Urinary extracellular vesicle proteins in type 2 diabetes without kidney disease versus healthy people

Extracellular vesicles were isolated from cell-free urine of people with type 2 diabetes and no kidney disease, and of healthy volunteers, from two clinical biobanks. The vesicles carry proteins from kidney tubule and other urinary tract cells, so differences in their cargo may show early effects of diabetes on the kidney before overt nephropathy.

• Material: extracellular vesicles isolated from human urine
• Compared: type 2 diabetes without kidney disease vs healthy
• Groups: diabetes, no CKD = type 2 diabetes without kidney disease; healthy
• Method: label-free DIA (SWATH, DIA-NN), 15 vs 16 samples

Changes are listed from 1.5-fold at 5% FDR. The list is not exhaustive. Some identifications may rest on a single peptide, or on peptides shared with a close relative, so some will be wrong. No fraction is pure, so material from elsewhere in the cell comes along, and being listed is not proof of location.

Of 876 proteins tested, 1 was higher and 2 lower in “diabetes, no CKD” than in “healthy”.

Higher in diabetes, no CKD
symbol,accession,factor,consistent_replicates
CTSC,P53634,3.4-fold,13/13

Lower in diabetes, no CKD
gene_name,accession,factor,consistent_replicates
EGF,P01133,2.6-fold,14/15
COL6A1,P12109,2.5-fold,14/14

Very few proteins pass the strict test for a difference between the two groups. Epidermal growth factor, produced mainly by the thick ascending limb and distal tubule, is lower in diabetes, and reduced urinary EGF is a recognised marker of tubular health decline. The cohorts are clinical groups that may also differ in age, medication and other factors besides diabetes.